# Protein content of extracellular vesicles released by the liver of control-diet mice [1-452 of 1356]

Extracellular vesicles released by mouse liver were isolated from animals fed a control diet and their protein cargo was profiled by label-free mass spectrometry. These vesicles are studied as a route by which the liver may send signals to other organs, for example to influence blood glucose control.

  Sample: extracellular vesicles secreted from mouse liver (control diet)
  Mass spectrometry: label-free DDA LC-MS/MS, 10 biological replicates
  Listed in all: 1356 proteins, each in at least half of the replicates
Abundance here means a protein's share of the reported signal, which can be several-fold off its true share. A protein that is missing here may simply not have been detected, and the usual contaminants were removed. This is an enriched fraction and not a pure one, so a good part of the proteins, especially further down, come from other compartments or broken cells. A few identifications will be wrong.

Rank	Symbol	Protein	Share (ppm)	Seen in
1	Cps1	Carbamoyl-phosphate synthase [ammonia], mitochondrial	87000	10/10
2	H4c1	Histone H4	58000	10/10
3	Aldob	Fructose-bisphosphate aldolase B	35000	10/10
4	H2ac20/Hist2h2aa1	Histone H2A type 2-C	33000	10/10
5	Aldh1l1	Cytosolic 10-formyltetrahydrofolate dehydrogenase	27000	10/10
6	Hist1h2bp/H2bc12/H2bc4/…	Histone H2B type 1-P	26000	10/10
7	Ahcy	Adenosylhomocysteinase	24000	10/10
8	Bhmt	Betaine--homocysteine S-methyltransferase 1	21000	10/10
9	H3-3a/H3-5	Histone H3.3	18000	10/10
10	Fasn	Fatty acid synthase	17000	10/10
11	Sardh	Sarcosine dehydrogenase, mitochondrial	16000	10/10
12	Vcp	Transitional endoplasmic reticulum ATPase	15000	10/10
13	Hspa8	Heat shock cognate 71 kDa protein	14000	10/10
14	Acaa2	3-ketoacyl-CoA thiolase, mitochondrial	14000	10/10
15	Actg1	Actin, cytoplasmic 2	14000	10/10
16	Adh1	Alcohol dehydrogenase 1	13000	10/10
17	Ass1	Argininosuccinate synthase	11000	10/10
18	Mvp	Major vault protein	11000	10/10
19	Tst	Thiosulfate sulfurtransferase	11000	10/10
20	Atp5f1b	ATP synthase F(1) complex catalytic subunit beta, mitochondrial	9900	10/10
21	Acly	ATP-citrate synthase	8100	10/10
22	Aldh1a1	Aldehyde dehydrogenase 1A1	8000	10/10
23	Idh1	Isocitrate dehydrogenase [NADP] cytoplasmic	7900	10/10
24	Hsp90ab1	Heat shock protein HSP 90-beta	7300	10/10
25	Hsp90aa1	Heat shock protein HSP 90-alpha	7000	10/10
26	Pygl	Glycogen phosphorylase, liver form	7000	10/10
27	Sord	Sorbitol dehydrogenase	6900	10/10
28	Arg1	Arginase-1	6400	10/10
29	Selenbp2	Selenium-binding protein 2	6100	10/10
30	Ephx2	Bifunctional epoxide hydrolase 2	5900	10/10
31	Eef2	Elongation factor 2	5800	10/10
32	Cat	Catalase	5700	10/10
33	Gstp1/Gstp2	Glutathione S-transferase P 1	5600	10/10
34	Eef1a1	Elongation factor 1-alpha 1	5600	10/10
35	Uroc1	Urocanate hydratase	5400	10/10
36	Eno1	Alpha-enolase	5000	10/10
37	Gstz1	Maleylacetoacetate isomerase	4900	10/10
38	Aldh2	Aldehyde dehydrogenase, mitochondrial	4700	10/10
39	Tkfc	Triokinase/FMN cyclase	4600	10/10
40	Gnmt	Glycine N-methyltransferase	4500	10/10
41	Gstm1	Glutathione S-transferase Mu 1	4400	10/10
42	Glul	Glutamine synthetase	4300	10/10
43	Rdh7	Retinol dehydrogenase 7	4300	10/10
44	Fbp1	Fructose-1,6-bisphosphatase 1	4100	10/10
45	Agl	Glycogen debranching enzyme	3900	10/10
46	Pgm1	Phosphoglucomutase-1	3900	10/10
47	Rpl10a	Ribosomal protein	3900	10/10
48	Pklr	Pyruvate kinase PKLR	3700	10/10
49	Mat1a	S-adenosylmethionine synthase isoform type-1	3600	10/10
50	Rack1	Small ribosomal subunit protein RACK1	3600	10/10
51	Aco2	Aconitate hydratase, mitochondrial	3500	10/10
52	Eci1	Enoyl-CoA delta isomerase 1, mitochondrial	3400	10/10
53	Lap3	Cytosol aminopeptidase	3400	10/10
54	Actbl2	Beta-actin-like protein 2	3300	9/10
55	Scp2	Sterol carrier protein 2	3300	10/10
56	Cyp2d26	Cytochrome P450 2D26	3200	10/10
57	Rpl12	Large ribosomal subunit protein uL11	3200	10/10
58	Rplp0	Large ribosomal subunit protein uL10	3200	10/10
59	Mthfd1	C-1-tetrahydrofolate synthase, cytoplasmic	3100	10/10
60	Cltc	Clathrin heavy chain 1	3000	10/10
61	Ftcd	Formimidoyltransferase-cyclodeaminase	2900	10/10
62	Cyp2d10	Cytochrome P450 2D10	2900	10/10
63	Gapdh	Glyceraldehyde-3-phosphate dehydrogenase	2900	10/10
64	Bphl	Serine hydrolase BPHL	2900	10/10
65	Actb	Actin, cytoplasmic 1	2900	10/10
66	Rpsa	Small ribosomal subunit protein uS2	2800	10/10
67	Pgk1	Phosphoglycerate kinase 1	2700	10/10
68	Ftl1	Ferritin light chain 1	2700	10/10
69	Shmt2	Serine hydroxymethyltransferase, mitochondrial	2700	10/10
70	Acsm1	Acyl-coenzyme A synthetase ACSM1, mitochondrial	2700	10/10
71	Macroh2a1	Core histone macro-H2A.1	2600	10/10
72	Hadh	Hydroxyacyl-coenzyme A dehydrogenase, mitochondrial	2600	10/10
73	Cth	Cystathionine gamma-lyase	2500	10/10
74	Cs	Citrate synthase, mitochondrial	2400	10/10
75	Qprt	Nicotinate-nucleotide pyrophosphorylase [carboxylating]	2400	10/10
76	Amdhd1	Probable imidazolonepropionase	2300	10/10
77	Acat1	Acetyl-CoA acetyltransferase, mitochondrial	2300	10/10
78	Glyat	Glycine N-acyltransferase	2100	10/10
79	Aco1	Cytoplasmic aconitate hydratase	2100	10/10
80	Decr1	2,4-dienoyl-CoA reductase [(3E)-enoyl-CoA-producing], mitochondrial	2000	10/10
81	Oat	Ornithine aminotransferase, mitochondrial	2000	10/10
82	Eef1g	Elongation factor 1-gamma	2000	10/10
83	Inmt	Indolethylamine N-methyltransferase	2000	10/10
84	Hspd1	60 kDa heat shock protein, mitochondrial	2000	10/10
85	Gpx1	Glutathione peroxidase 1	2000	10/10
86	Ca3	Carbonic anhydrase 3	1900	10/10
87	Hsp90b1	Endoplasmin	1900	10/10
88	Adk	Adenosine kinase	1900	10/10
89	Glud1	Glutamate dehydrogenase 1, mitochondrial	1800	10/10
90	Tpp2	Tripeptidyl-peptidase 2	1800	10/10
91	Adh5	Alcohol dehydrogenase class-3	1800	10/10
92	Gdi2	Rab GDP dissociation inhibitor beta	1800	10/10
93	Tpi1	Triosephosphate isomerase	1800	10/10
94	Rps3	Small ribosomal subunit protein uS3	1800	10/10
95	Dpys	Dihydropyrimidinase	1700	10/10
96	Hal	Histidine ammonia-lyase	1700	10/10
97	Aldh7a1	Alpha-aminoadipic semialdehyde dehydrogenase	1600	10/10
98	Pc	Pyruvate carboxylase, mitochondrial	1600	10/10
99	Tcp1	T-complex protein 1 subunit alpha	1600	10/10
100	Snd1	Staphylococcal nuclease domain-containing protein 1	1600	10/10
101	Pdia3	Protein disulfide-isomerase A3	1500	10/10
102	Hpd	4-hydroxyphenylpyruvate dioxygenase	1500	10/10
103	Ivd	Isovaleryl-CoA dehydrogenase, mitochondrial	1500	10/10
104	Hist1h2ap/Hist1h2ao/Hist1h2an/…	Histone H2A type 1-P	1500	10/10
105	Abat	4-aminobutyrate aminotransferase, mitochondrial	1500	10/10
106	Gpt	Alanine aminotransferase 1	1400	10/10
107	Pah	Phenylalanine-4-hydroxylase	1400	10/10
108	Shmt1	Serine hydroxymethyltransferase, cytosolic	1400	10/10
109	Ppia	Peptidyl-prolyl cis-trans isomerase A	1400	10/10
110	Kars1	Lysine--tRNA ligase	1400	10/10
111	Acat2	Acetyl-CoA acetyltransferase, cytosolic	1400	10/10
112	H2az2/H2az1	Histone H2A.V	1400	10/10
113	Cyb5a	Cytochrome b5	1400	10/10
114	Pbld1	Phenazine biosynthesis-like domain-containing protein 1	1300	10/10
115	Aldh8a1	2-aminomuconic semialdehyde dehydrogenase	1300	10/10
116	Prdx1	Peroxiredoxin-1	1300	10/10
117	Mpst	3-mercaptopyruvate sulfurtransferase	1300	10/10
118	Cct2	T-complex protein 1 subunit beta	1300	10/10
119	Cyp2d9	Cytochrome P450 2D9	1300	10/10
120	Mdh1	Malate dehydrogenase, cytoplasmic	1200	10/10
121	Qdpr	Dihydropteridine reductase	1200	10/10
122	Aldh6a1	Methylmalonate-semialdehyde/malonate-semialdehyde dehydrogenase [acylating], mitochondrial	1200	10/10
123	Cct3	T-complex protein 1 subunit gamma	1200	10/10
124	Pa2g4	Proliferation-associated protein 2G4	1100	10/10
125	Agxt	Alanine--glyoxylate aminotransferase	1100	10/10
126	Ddb1	DNA damage-binding protein 1	1100	10/10
127	Tars1	Threonine--tRNA ligase 1, cytoplasmic	1100	10/10
128	Mdh2	Malate dehydrogenase, mitochondrial	1100	10/10
129	Cbs	Cystathionine beta-synthase	1100	10/10
130	Ppa1	Inorganic pyrophosphatase	1100	10/10
131	Flnb	Filamin-B	1100	10/10
132	Pcca	Propionyl-CoA carboxylase alpha chain, mitochondrial	1100	10/10
133	Parp4	Protein mono-ADP-ribosyltransferase PARP4	1100	10/10
134	Aldh9a1	4-trimethylaminobutyraldehyde dehydrogenase	1100	10/10
135	Gsta3	Glutathione S-transferase A3	1000	10/10
136	Oplah	5-oxoprolinase	1000	10/10
137	Tuba1b	Tubulin alpha-1B chain	1000	10/10
138	Sec14l2	SEC14-like protein 2	1000	10/10
139	Psmd2	26S proteasome non-ATPase regulatory subunit 2	1000	10/10
140	Akr1c6	Estradiol 17 beta-dehydrogenase 5	1000	10/10
141	Cct8	T-complex protein 1 subunit theta	1000	10/10
142	Eif2s3x	Eukaryotic translation initiation factor 2 subunit 3, X-linked	1000	10/10
143	Cct6a	T-complex protein 1 subunit zeta	1000	10/10
144	Fth1	Ferritin heavy chain	1000	10/10
145	Eef1d	Elongation factor 1-delta	980	10/10
146	Hibadh	3-hydroxyisobutyrate dehydrogenase, mitochondrial	950	10/10
147	Ndrg2	Protein NDRG2	950	10/10
148	Cand1	Cullin-associated NEDD8-dissociated protein 1	950	10/10
149	Hmgcs2	Hydroxymethylglutaryl-CoA synthase, mitochondrial	920	10/10
150	Acox1	Peroxisomal acyl-coenzyme A oxidase 1	920	10/10
151	Dera	Deoxyribose-phosphate aldolase	900	10/10
152	Reep6	Receptor expression-enhancing protein 6	890	10/10
153	Fdps	Farnesyl pyrophosphate synthase	880	10/10
154	Cct4	T-complex protein 1 subunit delta	880	10/10
155	Psmd11	26S proteasome non-ATPase regulatory subunit 11	870	10/10
156	Hsd17b4	Peroxisomal multifunctional enzyme type 2	850	10/10
157	Vars1	Valine--tRNA ligase	850	10/10
158	Ubc	Ubiquitin-60S ribosomal protein L40	840	10/10
159	Eif3a	Eukaryotic translation initiation factor 3 subunit A	840	10/10
160	Ldha	L-lactate dehydrogenase A chain	830	10/10
161	Pfn1	Profilin-1	830	10/10
162	Acadvl	Very long-chain specific acyl-CoA dehydrogenase, mitochondrial	830	10/10
163	Pccb	Propionyl-CoA carboxylase beta chain, mitochondrial	820	10/10
164	Hibch	3-hydroxyisobutyryl-CoA hydrolase, mitochondrial	820	10/10
165	Cct5	T-complex protein 1 subunit epsilon	810	10/10
166	Psmd3	26S proteasome non-ATPase regulatory subunit 3	810	10/10
167	Ttc38	Tetratricopeptide repeat protein 38	810	10/10
168	Actr3	Actin-related protein 3	790	10/10
169	Rpl5	Large ribosomal subunit protein uL18	790	10/10
170	Hsd17b10	3-hydroxyacyl-CoA dehydrogenase type-2	770	10/10
171	Cct7	T-complex protein 1 subunit eta	770	10/10
172	Eif2s1	Eukaryotic translation initiation factor 2 subunit 1	750	10/10
173	Sec31a	Protein transport protein Sec31A	750	10/10
174	Akr1a1	Aldo-keto reductase family 1 member A1	750	10/10
175	Aldh1a7	Aldehyde dehydrogenase, cytosolic 1	740	10/10
176	Tubb4b	Tubulin beta-4B chain	730	10/10
177	Rplp1	Large ribosomal subunit protein P1	730	10/10
178	Suox	Sulfite oxidase, mitochondrial	720	10/10
179	Etfa	Electron transfer flavoprotein subunit alpha, mitochondrial	720	10/10
180	Aldh16a1	Aldehyde dehydrogenase family 16 member A1	710	10/10
181	Lta4h	Leukotriene A-4 hydrolase	710	10/10
182	Grhpr	Glyoxylate reductase/hydroxypyruvate reductase	690	10/10
183	Farsb	Phenylalanine--tRNA ligase beta subunit	680	10/10
184	Pgam1	Phosphoglycerate mutase 1	680	10/10
185	Agxt2	Alanine--glyoxylate aminotransferase 2, mitochondrial	680	10/10
186	Eif3b	Eukaryotic translation initiation factor 3 subunit B	680	10/10
187	Rpl18	Large ribosomal subunit protein eL18	670	10/10
188	Psmd6	26S proteasome non-ATPase regulatory subunit 6	660	10/10
189	Actr2	Actin-related protein 2	660	10/10
190	Pck1	Phosphoenolpyruvate carboxykinase, cytosolic [GTP]	660	10/10
191	Sec23a	Protein transport protein Sec23A	660	10/10
192	Gpd1	Glycerol-3-phosphate dehydrogenase [NAD(+)], cytoplasmic	660	10/10
193	Ugp2	UTP--glucose-1-phosphate uridylyltransferase	650	10/10
194	Psmc5	26S proteasome regulatory subunit 8	650	10/10
195	Hacl1	2-hydroxyacyl-CoA lyase 1	650	10/10
196	Ndufs1	NADH-ubiquinone oxidoreductase 75 kDa subunit, mitochondrial	630	10/10
197	Pls3	Plastin-3	620	10/10
198	Etfb	Electron transfer flavoprotein subunit beta	610	10/10
199	Eif3l	Eukaryotic translation initiation factor 3 subunit L	600	10/10
200	Uba1	Ubiquitin-like modifier-activating enzyme 1	600	10/10
201	Arpc4	Actin-related protein 2/3 complex subunit 4	600	10/10
202	Eif3c	Eukaryotic translation initiation factor 3 subunit C	590	10/10
203	Copb2	Coatomer subunit beta'	590	10/10
204	Aadat	Kynurenine/alpha-aminoadipate aminotransferase, mitochondrial	590	10/10
205	Psmc2	26S proteasome regulatory subunit 7	590	10/10
206	Psmd13	26S proteasome non-ATPase regulatory subunit 13	580	10/10
207	Rps18	Small ribosomal subunit protein uS13	580	10/10
208	Acadl	Long-chain specific acyl-CoA dehydrogenase, mitochondrial	580	10/10
209	Hgd	Homogentisate 1,2-dioxygenase	580	10/10
210	P4hb	Protein disulfide-isomerase	580	10/10
211	Atp5f1a	ATP synthase F(1) complex subunit alpha, mitochondrial	570	10/10
212	Psma7	Proteasome subunit alpha type-7	560	10/10
213	Rangap1	Ran GTPase-activating protein 1	550	10/10
214	Gbe1	1,4-alpha-glucan-branching enzyme	550	10/10
215	Psmd12	26S proteasome non-ATPase regulatory subunit 12	550	10/10
216	Pgd	6-phosphogluconate dehydrogenase, decarboxylating	550	10/10
217	Nploc4	Nuclear protein localization protein 4 homolog	550	8/10
218	Hspa4	Heat shock 70 kDa protein 4	550	10/10
219	Ehhadh	Peroxisomal bifunctional enzyme	550	10/10
220	Dnpep	Aspartyl aminopeptidase	550	10/10
221	Taldo1	Transaldolase	540	10/10
222	Rps16	Small ribosomal subunit protein uS9	540	10/10
223	Hspa9	Stress-70 protein, mitochondrial	530	10/10
224	Farsa	Phenylalanine--tRNA ligase alpha subunit	530	10/10
225	Gcdh	Glutaryl-CoA dehydrogenase, mitochondrial	530	10/10
226	Ywhaz	14-3-3 protein zeta/delta	520	10/10
227	Psmd1	26S proteasome non-ATPase regulatory subunit 1	520	10/10
228	H1-4	Histone H1.4	510	10/10
229	Ephx1	Epoxide hydrolase 1	510	10/10
230	Cluh	Clustered mitochondria protein homolog	500	10/10
231	Ndufv1	NADH dehydrogenase [ubiquinone] flavoprotein 1, mitochondrial	500	10/10
232	Fah	Fumarylacetoacetase	490	10/10
233	Sephs2	Selenide, water dikinase 2	490	10/10
234	Kyat3	Kynurenine--oxoglutarate transaminase 3	490	10/10
235	Atic	Bifunctional purine biosynthesis protein ATIC	480	10/10
236	Pecr	Peroxisomal trans-2-enoyl-CoA reductase	480	10/10
237	Hsd17b8	(3R)-3-hydroxyacyl-CoA dehydrogenase	480	10/10
238	Psmc1	26S proteasome regulatory subunit 4	480	10/10
239	Pcyt2	Ethanolamine-phosphate cytidylyltransferase	480	10/10
240	Suclg2	Succinate--CoA ligase [GDP-forming] subunit beta, mitochondrial	480	10/10
241	Sdha	Succinate dehydrogenase [ubiquinone] flavoprotein subunit, mitochondrial	480	10/10
242	Kpnb1	Importin subunit beta-1	470	10/10
243	Ap2a2	AP-2 complex subunit alpha-2	470	10/10
244	Copa	Coatomer subunit alpha	470	10/10
245	Cap1	Adenylyl cyclase-associated protein 1	470	10/10
246	Gstk1	Glutathione S-transferase kappa 1	460	10/10
247	Gldc	Glycine dehydrogenase (decarboxylating), mitochondrial	460	10/10
248	Eif4a1	Eukaryotic initiation factor 4A-I	460	10/10
249	Rps12	Small ribosomal subunit protein eS12	450	10/10
250	Psmc6	26S proteasome regulatory subunit 10B	450	10/10
251	Aox3	Aldehyde oxidase 3	440	10/10
252	Rpl11	Large ribosomal subunit protein uL5	440	10/10
253	Otc	Ornithine transcarbamylase, mitochondrial	440	10/10
254	Rdh16f1	RDH16 family member 1	440	10/10
255	Ap2b1	AP-2 complex subunit beta	440	10/10
256	Gk	Glycerol kinase	430	10/10
257	Cryz	Quinone oxidoreductase	430	10/10
258	Psmc3	26S proteasome regulatory subunit 6A	420	10/10
259	Acat3	Acetyl-Coenzyme A acetyltransferase 3	420	10/10
260	Dpp3	Dipeptidyl peptidase 3	420	10/10
261	Wdr1	WD repeat-containing protein 1	420	10/10
262	Rps2	Small ribosomal subunit protein uS5	420	10/10
263	Cpox	Oxygen-dependent coproporphyrinogen-III oxidase, mitochondrial	420	10/10
264	Psmd7	26S proteasome non-ATPase regulatory subunit 7	420	10/10
265	Etf1	Eukaryotic peptide chain release factor subunit 1	410	10/10
266	Comt	Catechol O-methyltransferase	410	10/10
267	Stard10	START domain-containing protein 10	410	10/10
268	Ywhab	14-3-3 protein beta/alpha	410	10/10
269	Akr7a2	Aflatoxin B1 aldehyde reductase member 2	410	10/10
270	Rbbp4	Histone-binding protein RBBP4	410	10/10
271	Pycr3	Pyrroline-5-carboxylate reductase 3	400	10/10
272	Apeh	Acylamino-acid-releasing enzyme	400	10/10
273	Tep1	Telomerase protein component 1	400	10/10
274	Spr	Sepiapterin reductase	390	10/10
275	Psmb5	Proteasome subunit beta type-5	390	10/10
276	Psma6	Proteasome subunit alpha type-6	390	10/10
277	Gcat	2-amino-3-ketobutyrate coenzyme A ligase, mitochondrial	390	10/10
278	Shpk	Sedoheptulokinase	380	10/10
279	Uqcrc1	Cytochrome b-c1 complex subunit 1, mitochondrial	380	10/10
280	Dlst	Dihydrolipoyllysine-residue succinyltransferase component of 2-oxoglutarate dehydrogenase complex, mitochondrial	380	10/10
281	Psmb4	Proteasome subunit beta type-4	370	10/10
282	Ide	Insulin-degrading enzyme	370	10/10
283	Psmb1	Proteasome subunit beta type-1	370	10/10
284	Ugt2b17	UDP-glucuronosyltransferase 2B17	370	10/10
285	Pkm	Pyruvate kinase PKM	370	10/10
286	Hagh	Hydroxyacylglutathione hydrolase, mitochondrial	360	10/10
287	Dnm1l	Dynamin-1-like protein	360	10/10
288	Pabpc1	Polyadenylate-binding protein 1	360	10/10
289	Akr1c13	Aldo-keto reductase family 1 member C13	360	10/10
290	Arpc2	Actin-related protein 2/3 complex subunit 2	360	10/10
291	Akr1c14	3-alpha-hydroxysteroid dehydrogenase type 1	360	10/10
292	Psma1	Proteasome subunit alpha type-1	360	10/10
293	Me1	NADP-dependent malic enzyme	360	9/10
294	Cfl1	Cofilin-1	360	10/10
295	Npepps	Puromycin-sensitive aminopeptidase	350	10/10
296	Echs1	Enoyl-CoA hydratase, mitochondrial	350	10/10
297	Tkt	Transketolase	350	10/10
298	Hspa5	Endoplasmic reticulum chaperone BiP	350	10/10
299	Prdx4	Peroxiredoxin-4	350	10/10
300	Ctsd	Cathepsin D	350	10/10
301	Ppp2r1a	Serine/threonine-protein phosphatase 2A 65 kDa regulatory subunit A alpha isoform	350	10/10
302	Gulo	L-gulonolactone oxidase	350	10/10
303	Kynu	Kynureninase	350	10/10
304	Esd	S-formylglutathione hydrolase	340	10/10
305	Rps9	Small ribosomal subunit protein uS4	340	10/10
306	Rps5	Small ribosomal subunit protein uS7	330	10/10
307	Papss2	Bifunctional 3'-phosphoadenosine 5'-phosphosulfate synthase 2	330	10/10
308	Dars1	Aspartate--tRNA ligase, cytoplasmic	330	10/10
309	Cyb5r3	NADH-cytochrome b5 reductase 3	330	10/10
310	Copg1	Coatomer subunit gamma-1	330	10/10
311	Glo1	Lactoylglutathione lyase	330	10/10
312	Cops4	COP9 signalosome complex subunit 4	330	10/10
313	Eif3e	Eukaryotic translation initiation factor 3 subunit E	320	10/10
314	Arcn1	Coatomer subunit delta	320	10/10
315	Csad	Cysteine sulfinic acid decarboxylase	320	10/10
316	Hyou1	Hypoxia up-regulated protein 1	320	10/10
317	Idh2	Isocitrate dehydrogenase [NADP], mitochondrial	320	10/10
318	Prdx6	Peroxiredoxin-6	320	10/10
319	Ogdh	2-oxoglutarate dehydrogenase complex component E1	310	10/10
320	Rpl4	Large ribosomal subunit protein uL4	310	10/10
321	Acaa1b	3-ketoacyl-CoA thiolase B, peroxisomal	310	10/10
322	Psmb2	Proteasome subunit beta type-2	310	10/10
323	Dhrs4	Dehydrogenase/reductase SDR family member 4	310	10/10
324	Aldh5a1	Succinate-semialdehyde dehydrogenase, mitochondrial	310	10/10
325	Cyp2e1	Cytochrome P450 2E1	300	10/10
326	Usp5	Ubiquitin carboxyl-terminal hydrolase 5	300	10/10
327	Psma4	Proteasome subunit alpha type-4	300	10/10
328	Amacr	Alpha-methylacyl-CoA racemase	300	10/10
329	Gstt1	Glutathione S-transferase theta-1	300	10/10
330	Cfl2	Cofilin-2	300	10/10
331	Copb1	Coatomer subunit beta	300	10/10
332	Cyp2c29	Cytochrome P450 2C29	300	10/10
333	Hnrnpa2b1	Heterogeneous nuclear ribonucleoproteins A2/B1	300	10/10
334	Aldh1b1	Aldehyde dehydrogenase X, mitochondrial	300	10/10
335	Rmdn1	Regulator of microtubule dynamics protein 1	300	10/10
336	Cyp2f2	Cytochrome P450 2F2	290	10/10
337	Capza2	F-actin-capping protein subunit alpha-2	290	10/10
338	Mccc2	Methylcrotonoyl-CoA carboxylase beta chain, mitochondrial	290	10/10
339	Tln1	Talin-1	290	10/10
340	Sult2a8	Sulfotransferase 2A8	290	10/10
341	Dpyd	Dihydropyrimidine dehydrogenase [NADP(+)]	290	10/10
342	Uqcrc2	Cytochrome b-c1 complex subunit 2, mitochondrial	290	10/10
343	Sec13	Protein SEC13 homolog	280	10/10
344	Rpl6	Large ribosomal subunit protein eL6	280	10/10
345	Aldoa	Fructose-bisphosphate aldolase A	280	10/10
346	Cbr4	3-oxoacyl-[acyl-carrier-protein] reductase	280	10/10
347	Tgm2	Protein-glutamine gamma-glutamyltransferase 2	270	10/10
348	Asl	Argininosuccinate lyase	270	10/10
349	Eif3f	Eukaryotic translation initiation factor 3 subunit F	270	10/10
350	Nqo2	Ribosyldihydronicotinamide dehydrogenase [quinone]	270	10/10
351	Psmb6	Proteasome subunit beta type-6	270	10/10
352	Rpl7	Large ribosomal subunit protein uL30	270	10/10
353	Rps14	Small ribosomal subunit protein uS11	260	10/10
354	Lgals9	Galectin-9	260	10/10
355	Pbld2	Phenazine biosynthesis-like domain-containing protein 2	260	10/10
356	Rpl22	Large ribosomal subunit protein eL22	260	10/10
357	Rps4x	Small ribosomal subunit protein eS4	260	10/10
358	Akr1d1	Aldo-keto reductase family 1 member D1	260	10/10
359	Abhd14b	Putative protein-lysine deacylase ABHD14B	260	10/10
360	Khk	Ketohexokinase	250	10/10
361	Rps20	Small ribosomal subunit protein uS10	250	10/10
362	Akr1c19	Aldo-keto reductase family 1, member C19	250	10/10
363	Ugt1a6b	UDP-glucuronosyltransferase	250	10/10
364	Rps7	Small ribosomal subunit protein eS7	250	10/10
365	Gm4952	Glycine N-acyltransferase-like protein	240	10/10
366	Uso1	General vesicular transport factor p115	240	10/10
367	Eef1b	Elongation factor 1-beta	240	10/10
368	Hint2	Adenosine 5'-monophosphoramidase HINT2	240	10/10
369	Ganab	Neutral alpha-glucosidase AB	230	10/10
370	Psma3	Proteasome subunit alpha type-3	230	10/10
371	Cope	Coatomer subunit epsilon	230	10/10
372	Acadm	Medium-chain specific acyl-CoA dehydrogenase, mitochondrial	230	10/10
373	Txnl1	Thioredoxin-like protein 1	230	10/10
374	Rplp2	Large ribosomal subunit protein P2	230	10/10
375	Fh	Fumarate hydratase, mitochondrial	230	10/10
376	Clybl	Citramalyl-CoA lyase, mitochondrial	230	10/10
377	Cops2	COP9 signalosome complex subunit 2	220	10/10
378	Aars1	Alanine--tRNA ligase, cytoplasmic	220	10/10
379	Fmo5	Flavin-containing monooxygenase 5	220	10/10
380	Actn4	Alpha-actinin-4	220	10/10
381	Psma5	Proteasome subunit alpha type-5	220	10/10
382	Psmd5	26S proteasome non-ATPase regulatory subunit 5	220	10/10
383	Prdx5	Peroxiredoxin-5, mitochondrial	220	10/10
384	Ppib	Peptidyl-prolyl cis-trans isomerase B	220	10/10
385	Snx2	Sorting nexin-2	220	10/10
386	Pdcd6ip	Programmed cell death 6-interacting protein	220	10/10
387	Nadk2	NAD kinase 2, mitochondrial	220	10/10
388	Sptan1	Spectrin alpha chain, non-erythrocytic 1	220	10/10
389	Eprs1	Bifunctional glutamate/proline--tRNA ligase	220	10/10
390	Gstt2	Glutathione S-transferase theta-2	220	10/10
391	Echdc3	Enoyl-CoA hydratase domain-containing protein 3, mitochondrial	220	10/10
392	Rps11	Small ribosomal subunit protein uS17	220	10/10
393	Hnrnpk	Heterogeneous nuclear ribonucleoprotein K	220	10/10
394	Napa	Alpha-soluble NSF attachment protein	210	10/10
395	Isoc1	Isochorismatase domain-containing protein 1	210	10/10
396	Eif3d	Eukaryotic translation initiation factor 3 subunit D	210	10/10
397	Dync1h1	Cytoplasmic dynein 1 heavy chain 1	210	10/10
398	Rps10	Small ribosomal subunit protein eS10	210	10/10
399	Ywhah	14-3-3 protein eta	210	10/10
400	Xrcc5	X-ray repair cross-complementing protein 5	210	7/10
401	Psmb3	Proteasome subunit beta type-3	210	10/10
402	Ak3	GTP:AMP phosphotransferase AK3, mitochondrial	210	10/10
403	Q91V76	Ester hydrolase C11orf54 homolog	210	10/10
404	Anxa6	Annexin A6	210	10/10
405	Capzb	F-actin-capping protein subunit beta	200	10/10
406	Ugdh	UDP-glucose 6-dehydrogenase	200	10/10
407	Arhgdia	Rho GDP-dissociation inhibitor 1	200	10/10
408	Psma2	Proteasome subunit alpha type-2	200	10/10
409	Rps15a	Small ribosomal subunit protein uS8	200	10/10
410	Cars1	Cysteine--tRNA ligase, cytoplasmic	200	10/10
411	Mmut	Methylmalonyl-CoA mutase, mitochondrial	200	10/10
412	Acaca	Acetyl-CoA carboxylase 1	200	10/10
413	Cbr1	Carbonyl reductase [NADPH] 1	200	10/10
414	Naca	Nascent polypeptide-associated complex subunit alpha	200	10/10
415	Hmgcl	Hydroxymethylglutaryl-CoA lyase, mitochondrial	200	10/10
416	Selenbp1	Methanethiol oxidase	190	10/10
417	Rpl3	Large ribosomal subunit protein uL3	190	10/10
418	Dpysl2	Dihydropyrimidinase-related protein 2	190	10/10
419	Eif3i	Eukaryotic translation initiation factor 3 subunit I	190	10/10
420	Ap1b1	AP-1 complex subunit beta-1	190	10/10
421	Hdlbp	Vigilin	190	10/10
422	Gphn	Gephyrin	190	10/10
423	Psmd14	26S proteasome non-ATPase regulatory subunit 14	180	10/10
424	Ywhae	14-3-3 protein epsilon	180	10/10
425	Cpt2	Carnitine O-palmitoyltransferase 2, mitochondrial	180	10/10
426	Rps8	Small ribosomal subunit protein eS8	180	10/10
427	Cndp2	Cytosolic non-specific dipeptidase	180	10/10
428	As3mt	Arsenite methyltransferase	180	10/10
429	Eif5a	Eukaryotic translation initiation factor 5A-1	180	10/10
430	Psmb8	Proteasome subunit beta type-8	180	10/10
431	Rps3a	Small ribosomal subunit protein eS1	180	10/10
432	Psmc4	26S proteasome regulatory subunit 6B	180	10/10
433	Top1	DNA topoisomerase 1	180	10/10
434	Anxa5	Annexin A5	180	10/10
435	Crot	Peroxisomal carnitine O-octanoyltransferase	180	10/10
436	Strap	Serine-threonine kinase receptor-associated protein	180	10/10
437	Mov10	Putative helicase MOV-10	180	10/10
438	Abce1	ATP-binding cassette sub-family E member 1	180	10/10
439	Rpl27	Large ribosomal subunit protein eL27	180	10/10
440	Nit1	Deaminated glutathione amidase	170	10/10
441	Suclg1	Succinate--CoA ligase [ADP/GDP-forming] subunit alpha, mitochondrial	170	10/10
442	Uqcrfs1	Cytochrome b-c1 complex subunit Rieske, mitochondrial	170	10/10
443	Lipa	Lysosomal acid lipase/cholesteryl ester hydrolase	170	10/10
444	Gclc	Glutamate--cysteine ligase catalytic subunit	170	10/10
445	Urah	5-hydroxyisourate hydrolase	170	10/10
446	Sult1d1	Sulfotransferase 1 family member D1	160	10/10
447	Bpnt1	3'(2'),5'-bisphosphate nucleotidase 1	160	9/10
448	Sf3b3	Splicing factor 3B subunit 3	160	10/10
449	Ldhd	Probable D-lactate dehydrogenase, mitochondrial	160	10/10
450	Arf1/Arf3/Arf2	ADP-ribosylation factor 1	160	10/10
451	Pura	Transcriptional activator protein Pur-alpha	160	10/10
452	Syncrip	Heterogeneous nuclear ribonucleoprotein Q	160	10/10

The list is led by hepatocyte metabolic enzymes: urea-cycle enzymes (Cps1, Ass1, Arg1), the methionine cycle (Ahcy, Bhmt, Gnmt, Mat1a) and sugar metabolism (Aldob, Fbp1, Pklr, Pygl). Core histones also rank high, which suggests that some nuclear material or chromatin co-purifies with the vesicle preparation. Values are each protein's percentage share of the total signal, not absolute amounts.